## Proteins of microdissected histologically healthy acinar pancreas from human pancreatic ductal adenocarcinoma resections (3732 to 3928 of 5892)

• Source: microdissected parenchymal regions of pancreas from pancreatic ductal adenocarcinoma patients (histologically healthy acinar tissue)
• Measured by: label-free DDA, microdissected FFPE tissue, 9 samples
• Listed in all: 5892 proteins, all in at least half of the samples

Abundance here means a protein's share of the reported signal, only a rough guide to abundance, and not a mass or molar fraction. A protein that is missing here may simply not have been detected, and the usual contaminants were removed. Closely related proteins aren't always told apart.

DPP8 (Dipeptidyl peptidase 8) [Q6V1X1]: 8.5 ppm; BYSL (Bystin) [Q13895]: 8.5 ppm; OAS1 (2'-5'-oligoadenylate synthase 1) [P00973]: 8.5 ppm; ITGA7 (Integrin alpha-7) [Q13683]: 8.5 ppm; ANO1 (Anoctamin-1) [Q5XXA6]: 8.5 ppm; SELENOM (Selenoprotein M) [Q8WWX9]: 8.5 ppm; SORL1 (Sortilin-related receptor) [Q92673]: 8.5 ppm; NELFA (Negative elongation factor A) [Q9H3P2]: 8.5 ppm; TMEM30B (Cell cycle control protein 50B) [Q3MIR4]: 8.5 ppm; ABRAXAS2 (BRISC complex subunit Abraxas 2) [Q15018]: 8.5 ppm; SAFB2 (Scaffold attachment factor B2) [Q14151]: 8.5 ppm; ISCA2 (Iron-sulfur cluster assembly 2 homolog, mitochondrial) [Q86U28]: 8.4 ppm; BMI1 (Polycomb complex protein BMI-1) [P35226]: 8.4 ppm; CADPS (Calcium-dependent secretion activator 1) [Q9ULU8]: 8.4 ppm; DNAJB2 (DnaJ homolog subfamily B member 2) [P25686]: 8.4 ppm; NCF1B (Putative neutrophil cytosol factor 1B) [A6NI72]: 8.4 ppm; RCN2 (Reticulocalbin-2) [Q14257]: 8.4 ppm; NMI (N-myc-interactor) [Q13287]: 8.4 ppm; ANGPTL2 (Angiopoietin-related protein 2) [Q9UKU9]: 8.4 ppm; DNASE2 (Deoxyribonuclease-2-alpha) [O00115]: 8.4 ppm; PDLIM2 (PDZ and LIM domain protein 2) [Q96JY6]: 8.4 ppm; SYTL4 (Synaptotagmin-like protein 4) [Q96C24]: 8.4 ppm; KLKB1 (Plasma kallikrein) [P03952]: 8.4 ppm; NSDHL (Sterol-4-alpha-carboxylate 3-dehydrogenase, decarboxylating) [Q15738]: 8.4 ppm; SPINT1 (Kunitz-type protease inhibitor 1) [O43278]: 8.4 ppm; NUP50 (Nuclear pore complex protein Nup50) [Q9UKX7]: 8.4 ppm; DPAGT1 (UDP-N-acetylglucosamine--dolichyl-phosphate N-acetylglucosaminephosphotransferase) [Q9H3H5]: 8.4 ppm; MYO5B (Unconventional myosin-Vb) [Q9ULV0]: 8.4 ppm.
AKR1C2 (Aldo-keto reductase family 1 member C2) [P52895]: 8.3 ppm; MCM6 (DNA replication licensing factor MCM6) [Q14566]: 8.3 ppm; PWP2 (Periodic tryptophan protein 2 homolog) [Q15269]: 8.3 ppm; FOXRED1 (FAD-dependent oxidoreductase domain-containing protein 1) [Q96CU9]: 8.3 ppm; DRAP1 (Dr1-associated corepressor) [Q14919]: 8.3 ppm; SSU72 (RNA polymerase II subunit A C-terminal domain phosphatase SSU72) [Q9NP77]: 8.3 ppm; FARS2 (Phenylalanine--tRNA ligase, mitochondrial) [O95363]: 8.3 ppm; ARHGEF40 (Rho guanine nucleotide exchange factor 40) [Q8TER5]: 8.3 ppm; ALDH3A1 (Aldehyde dehydrogenase, dimeric NADP-preferring) [P30838]: 8.3 ppm; OPA3 (Optic atrophy 3 protein) [Q9H6K4]: 8.3 ppm; DCAF8 (DDB1- and CUL4-associated factor 8) [Q5TAQ9]: 8.3 ppm; GBP2 (Guanylate-binding protein 2) [P32456]: 8.3 ppm; ELMO3 (Engulfment and cell motility protein 3) [Q96BJ8]: 8.3 ppm; RAE1 (mRNA export factor RAE1) [P78406]: 8.3 ppm; FBXO3 (F-box only protein 3) [Q9UK99]: 8.2 ppm; DENND4C (DENN domain-containing protein 4C) [Q5VZ89]: 8.2 ppm; MRPS5 (Small ribosomal subunit protein uS5m) [P82675]: 8.2 ppm; CTSL (Procathepsin L) [P07711]: 8.2 ppm; ATP11A (Phospholipid-transporting ATPase IH) [P98196]: 8.2 ppm; CIAO2A (Cytosolic iron-sulfur assembly component 2A) [Q9H5X1]: 8.2 ppm; RPL37 (Large ribosomal subunit protein eL37) [P61927]: 8.2 ppm; MRTO4 (mRNA turnover protein 4 homolog) [Q9UKD2]: 8.2 ppm; SP140L (Nuclear body protein SP140-like protein) [Q9H930]: 8.2 ppm; GOSR2 (Golgi SNAP receptor complex member 2) [O14653]: 8.2 ppm; ZNF598 (E3 ubiquitin-protein ligase ZNF598) [Q86UK7]: 8.2 ppm; TBCE (Tubulin-specific chaperone E) [Q15813]: 8.2 ppm; BID (BH3-interacting domain death agonist) [P55957]: 8.2 ppm; POLR2L (DNA-directed RNA polymerases I, II, and III subunit RPABC5) [P62875]: 8.2 ppm.
CTR9 (RNA polymerase-associated protein CTR9 homolog) [Q6PD62]: 8.2 ppm; CHLSN (Protein cholesin) [Q9BRJ6]: 8.2 ppm; TRAPPC5 (Trafficking protein particle complex subunit 5) [Q8IUR0]: 8.1 ppm; REPS2 (RalBP1-associated Eps domain-containing protein 2) [Q8NFH8]: 8.1 ppm; FKBP8 (Peptidyl-prolyl cis-trans isomerase FKBP8) [Q14318]: 8.1 ppm; CYP27A1 (Sterol 26-hydroxylase, mitochondrial) [Q02318]: 8.1 ppm; CYBA (Cytochrome b-245 light chain) [P13498]: 8.1 ppm; MIEN1 (Migration and invasion enhancer 1) [Q9BRT3]: 8.1 ppm; SLC35F6 (Solute carrier family 35 member F6) [Q8N357]: 8.1 ppm; TCF25 (Ribosome quality control complex subunit TCF25) [Q9BQ70]: 8.1 ppm; PALM2AKAP2 (PALM2-AKAP2 fusion protein) [Q9Y2D5]: 8.1 ppm; ENTPD1 (Ectonucleoside triphosphate diphosphohydrolase 1) [P49961]: 8.1 ppm; MYO5A (Unconventional myosin-Va) [Q9Y4I1]: 8.1 ppm; GNE (Bifunctional UDP-N-acetylglucosamine 2-epimerase/N-acetylmannosamine kinase) [Q9Y223]: 8.1 ppm; RMDN1 (Regulator of microtubule dynamics protein 1) [Q96DB5]: 8.1 ppm; DDI2 (Protein DDI1 homolog 2) [Q5TDH0]: 8.1 ppm; ATP10B (Phospholipid-transporting ATPase VB) [O94823]: 8 ppm; ERGIC2 (Endoplasmic reticulum-Golgi intermediate compartment protein 2) [Q96RQ1]: 8 ppm; BRAT1 (Integrator complex assembly factor BRAT1) [Q6PJG6]: 8 ppm; XRCC1 (DNA repair protein XRCC1) [P18887]: 8 ppm; AHCTF1 (Protein ELYS) [Q8WYP5]: 8 ppm; CYP7B1 (Cytochrome P450 7B1) [O75881]: 8 ppm; AGK (Acylglycerol kinase, mitochondrial) [Q53H12]: 8 ppm; UBE2D1 (Ubiquitin-conjugating enzyme E2 D1) [P51668]: 8 ppm; NUDT3 (Diphosphoinositol polyphosphate phosphohydrolase 1) [O95989]: 8 ppm; LIPA (Lysosomal acid lipase/cholesteryl ester hydrolase) [P38571]: 8 ppm; FMNL1 (Formin-like protein 1) [O95466]: 8 ppm; TRAPPC9 (Trafficking protein particle complex subunit 9) [Q96Q05]: 8 ppm.
PTPMT1 (Phosphatidylglycerophosphatase and protein-tyrosine phosphatase 1) [Q8WUK0]: 7.9 ppm; DCTPP1 (dCTP pyrophosphatase 1) [Q9H773]: 7.9 ppm; COMMD7 (COMM domain-containing protein 7) [Q86VX2]: 7.9 ppm; TOMM22 (Mitochondrial import receptor subunit TOM22 homolog) [Q9NS69]: 7.9 ppm; TIMM29 (Mitochondrial import inner membrane translocase subunit Tim29) [Q9BSF4]: 7.9 ppm; AIF1 (Allograft inflammatory factor 1) [P55008]: 7.9 ppm; SCD5 (Stearoyl-CoA desaturase 5) [Q86SK9]: 7.8 ppm; WDR36 (WD repeat-containing protein 36) [Q8NI36]: 7.8 ppm; OGT (UDP-N-acetylglucosamine--peptide N-acetylglucosaminyltransferase 110 kDa subunit) [O15294]: 7.8 ppm; AFG2A (ATPase family gene 2 protein homolog A) [Q8NB90]: 7.8 ppm; XDH (Xanthine dehydrogenase/oxidase) [P47989]: 7.8 ppm; SMPD4 (Sphingomyelin phosphodiesterase 4) [Q9NXE4]: 7.8 ppm; BLOC1S3 (Biogenesis of lysosome-related organelles complex 1 subunit 3) [Q6QNY0]: 7.8 ppm; COMP (Cartilage oligomeric matrix protein) [P49747]: 7.8 ppm; ROR2 (Tyrosine-protein kinase transmembrane receptor ROR2) [Q01974]: 7.8 ppm; NFYC (Nuclear transcription factor Y subunit gamma) [Q13952]: 7.8 ppm; MCUR1 (Mitochondrial calcium uniporter regulator 1) [Q96AQ8]: 7.8 ppm; PTPRK (Receptor-type tyrosine-protein phosphatase kappa) [Q15262]: 7.8 ppm; RWDD4 (RWD domain-containing protein 4) [Q6NW29]: 7.8 ppm; BIN1 (Myc box-dependent-interacting protein 1) [O00499]: 7.8 ppm; LRRFIP2 (Leucine-rich repeat flightless-interacting protein 2) [Q9Y608]: 7.8 ppm; GATAD2B (Transcriptional repressor p66-beta) [Q8WXI9]: 7.7 ppm; UBR5 (E3 ubiquitin-protein ligase UBR5) [O95071]: 7.7 ppm; SBF1 (Myotubularin-related protein 5) [O95248]: 7.7 ppm; PRXL2B (Prostamide/prostaglandin F synthase) [Q8TBF2]: 7.7 ppm; RBPMS (RNA-binding protein with multiple splicing) [Q93062]: 7.7 ppm; SYTL2 (Synaptotagmin-like protein 2) [Q9HCH5]: 7.7 ppm; CEACAM7 (Cell adhesion molecule CEACAM7) [Q14002]: 7.7 ppm.
HMCN1 (Hemicentin-1) [Q96RW7]: 7.7 ppm; DDX39A (ATP-dependent RNA helicase DDX39A) [O00148]: 7.7 ppm; LENG9 (Leukocyte receptor cluster member 9) [Q96B70]: 7.7 ppm; RAB4A (Ras-related protein Rab-4A) [P20338]: 7.7 ppm; S100A12 (Protein S100-A12) [P80511]: 7.6 ppm; MCM5 (DNA replication licensing factor MCM5) [P33992]: 7.6 ppm; GRB10 (Growth factor receptor-bound protein 10) [Q13322]: 7.6 ppm; RER1 (Protein RER1) [O15258]: 7.6 ppm; HDDC2 (5'-deoxynucleotidase HDDC2) [Q7Z4H3]: 7.6 ppm; BSPRY (B box and SPRY domain-containing protein) [Q5W0U4]: 7.6 ppm; CYBB (NADPH oxidase 2) [P04839]: 7.6 ppm; KPNA1 (Importin subunit alpha-5) [P52294]: 7.6 ppm; IRAK4 (Interleukin-1 receptor-associated kinase 4) [Q9NWZ3]: 7.6 ppm; KIF21A (Kinesin-like protein KIF21A) [Q7Z4S6]: 7.6 ppm; GPR108 (Protein GPR108) [Q9NPR9]: 7.6 ppm; MRPL48 (Large ribosomal subunit protein mL48) [Q96GC5]: 7.6 ppm; OMA1 (Metalloendopeptidase OMA1, mitochondrial) [Q96E52]: 7.6 ppm; UBE2O ((E3-independent) E2 ubiquitin-conjugating enzyme) [Q9C0C9]: 7.6 ppm; RNF20 (E3 ubiquitin-protein ligase BRE1A) [Q5VTR2]: 7.6 ppm; EXOC3L2 (Exocyst complex component 3-like protein 2) [Q2M3D2]: 7.6 ppm; NMNAT1 (Nicotinamide/nicotinic acid mononucleotide adenylyltransferase 1) [Q9HAN9]: 7.6 ppm; NCF4 (Neutrophil cytosol factor 4) [Q15080]: 7.5 ppm; ANO10 (Anoctamin-10) [Q9NW15]: 7.5 ppm; EPHB4 (Ephrin type-B receptor 4) [P54760]: 7.5 ppm; GET4 (Golgi to ER traffic protein 4 homolog) [Q7L5D6]: 7.5 ppm; YIPF5 (Protein YIPF5) [Q969M3]: 7.5 ppm; C8orf82 (UPF0598 protein C8orf82) [Q6P1X6]: 7.5 ppm; UBE4A (Ubiquitin conjugation factor E4 A) [Q14139]: 7.5 ppm.
SPTLC2 (Serine palmitoyltransferase 2) [O15270]: 7.5 ppm; FUT3 (3-galactosyl-N-acetylglucosaminide 4-alpha-L-fucosyltransferase FUT3) [P21217]: 7.5 ppm; HSP90B2P (Putative endoplasmin-like protein) [Q58FF3]: 7.5 ppm; SMC5 (Structural maintenance of chromosomes protein 5) [Q8IY18]: 7.5 ppm; CDKN2AIP (CDKN2A-interacting protein) [Q9NXV6]: 7.5 ppm; SUOX (Sulfite oxidase, mitochondrial) [P51687]: 7.5 ppm; AGPAT2 (1-acyl-sn-glycerol-3-phosphate acyltransferase beta) [O15120]: 7.5 ppm; NUP43 (Nucleoporin Nup43) [Q8NFH3]: 7.5 ppm; GSK3A (Glycogen synthase kinase-3 alpha) [P49840]: 7.5 ppm; TBCC (Tubulin-specific chaperone C) [Q15814]: 7.5 ppm; ENSA (Alpha-endosulfine) [O43768]: 7.5 ppm; GFPT2 (Glutamine--fructose-6-phosphate aminotransferase [isomerizing] 2) [O94808]: 7.4 ppm; YTHDC2 (3'-5' RNA helicase YTHDC2) [Q9H6S0]: 7.4 ppm; LSAMP (Limbic system-associated membrane protein) [Q13449]: 7.4 ppm; MRPL41 (Large ribosomal subunit protein mL41) [Q8IXM3]: 7.4 ppm; NECTIN4 (Nectin-4) [Q96NY8]: 7.4 ppm; GTF3C2 (General transcription factor 3C polypeptide 2) [Q8WUA4]: 7.4 ppm; IGHV3-7 (Immunoglobulin heavy variable 3-7) [P01780]: 7.4 ppm; TMEM102 (Transmembrane protein 102) [Q8N9M5]: 7.4 ppm; CASP7 (Caspase-7) [P55210]: 7.4 ppm; IDUA (Alpha-L-iduronidase) [P35475]: 7.4 ppm; MRPS26 (Small ribosomal subunit protein mS26) [Q9BYN8]: 7.4 ppm; SMARCA4 (SWI/SNF-related matrix-associated actin-dependent regulator of chromatin subfamily A member 4) [P51532]: 7.4 ppm; MRPL24 (Large ribosomal subunit protein uL24m) [Q96A35]: 7.4 ppm; TMEM120A (Transmembrane protein 120A) [Q9BXJ8]: 7.4 ppm; CNPY4 (Protein canopy homolog 4) [Q8N129]: 7.4 ppm; MMP11 (Stromelysin-3) [P24347]: 7.4 ppm; EDC3 (Enhancer of mRNA-decapping protein 3) [Q96F86]: 7.4 ppm.
HSPA4L (Heat shock 70 kDa protein 4L) [O95757]: 7.4 ppm; ARIH1 (E3 ubiquitin-protein ligase ARIH1) [Q9Y4X5]: 7.4 ppm; GATAD2A (Transcriptional repressor p66-alpha) [Q86YP4]: 7.3 ppm; MRPL44 (Large ribosomal subunit protein mL44) [Q9H9J2]: 7.3 ppm; H1-1 (Histone H1.1) [Q02539]: 7.3 ppm; GPX7 (Glutathione peroxidase 7) [Q96SL4]: 7.3 ppm; OSBPL3 (Oxysterol-binding protein-related protein 3) [Q9H4L5]: 7.3 ppm; IGLV3-25 (Immunoglobulin lambda variable 3-25) [P01717]: 7.3 ppm; PAK4 (Serine/threonine-protein kinase PAK 4) [O96013]: 7.3 ppm; SLC16A10 (Monocarboxylate transporter 10) [Q8TF71]: 7.2 ppm; MUC2 (Mucin-2) [Q02817]: 7.2 ppm; SIL1 (Nucleotide exchange factor SIL1) [Q9H173]: 7.2 ppm; INPP5D (Phosphatidylinositol 3,4,5-trisphosphate 5-phosphatase 1) [Q92835]: 7.2 ppm; CNOT3 (CCR4-NOT transcription complex subunit 3) [O75175]: 7.2 ppm; HNRNPLL (Heterogeneous nuclear ribonucleoprotein L-like) [Q8WVV9]: 7.2 ppm; FMO5 (Flavin-containing monooxygenase 5) [P49326]: 7.2 ppm; STS (Steryl-sulfatase) [P08842]: 7.2 ppm; HINT3 (Adenosine 5'-monophosphoramidase HINT3) [Q9NQE9]: 7.2 ppm; TBCK (TBC domain-containing protein kinase-like protein) [Q8TEA7]: 7.2 ppm; MORC2 (ATPase MORC2) [Q9Y6X9]: 7.2 ppm; CHP1 (Calcineurin B homologous protein 1) [Q99653]: 7.2 ppm; BTF3 (Transcription factor BTF3) [P20290]: 7.2 ppm; ANKRD30B (Ankyrin repeat domain-containing protein 30B) [Q9BXX2]: 7.2 ppm; FAM114A2 (Protein FAM114A2) [Q9NRY5]: 7.2 ppm; FBXL8 (F-box/LRR-repeat protein 8) [Q96CD0]: 7.1 ppm; IFT27 (Intraflagellar transport protein 27 homolog) [Q9BW83]: 7.1 ppm; MTPAP (Poly(A) RNA polymerase, mitochondrial) [Q9NVV4]: 7.1 ppm; SCYL2 (SCY1-like protein 2) [Q6P3W7]: 7.1 ppm.
EXOSC6 (Exosome complex component MTR3) [Q5RKV6]: 7.1 ppm.